## acnA (Aconitate hydratase A), Mycolicibacterium smegmatis

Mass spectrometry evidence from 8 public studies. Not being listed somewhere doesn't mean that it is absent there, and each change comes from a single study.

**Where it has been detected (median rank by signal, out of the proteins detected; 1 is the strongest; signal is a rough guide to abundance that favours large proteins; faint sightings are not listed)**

  cultured cells  no. 64 of 2800 (7 studies, 6 to 520)

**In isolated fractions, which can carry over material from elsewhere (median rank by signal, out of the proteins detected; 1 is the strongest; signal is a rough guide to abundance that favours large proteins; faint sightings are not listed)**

  cultured cells, soluble fraction  no. 4 of 1600 (1 study)
  cultured cells, ribosomes  no. 300 of 3100 (1 study)